# Uncharacterized protein (LMNA), Canis lupus [F1PBJ3]

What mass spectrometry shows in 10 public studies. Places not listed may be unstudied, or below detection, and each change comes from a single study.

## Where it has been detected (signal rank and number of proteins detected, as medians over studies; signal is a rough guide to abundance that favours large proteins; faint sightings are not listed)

- mammary tumor | #3 of 2000 (1 study)
- endothelial colony-forming cells | #16 of 7200 (1 study)
- MDCK cells (Canis lupus familiaris with Influenza A virus) | #13 of 1300 (1 study)
- SI-6 cells (Canis lupus familiaris with Influenza A virus) | #19 of 1300 (1 study)
- mammary gland stroma | #27 of 160 (1 study)

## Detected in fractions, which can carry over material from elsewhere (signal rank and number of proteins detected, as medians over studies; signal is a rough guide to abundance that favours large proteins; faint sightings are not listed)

- adipose-derived mesenchymal stem cells, culture medium | #14 of 580 (2 studies, 13 to 16)
- MDCK cells, extracellular vesicles | #18 of 780 (1 study)
- jejunum, mucus | #98 of 3500 (1 study)
- ileum, mucus | #97 of 3100 (1 study)
- duodenum, mucus | #130 of 3300 (1 study)
- distal colon, mucus | #140 of 3600 (1 study)
- proximal colon, mucus | #140 of 3200 (1 study)
- cecum, mucus | #160 of 2700 (1 study)
- dog uterine stromal cells, extracellular vesicles | #290 of 2200 (1 study)
- cerebrospinal fluid, depleted of abundant proteins | #290 of 1100 (1 study)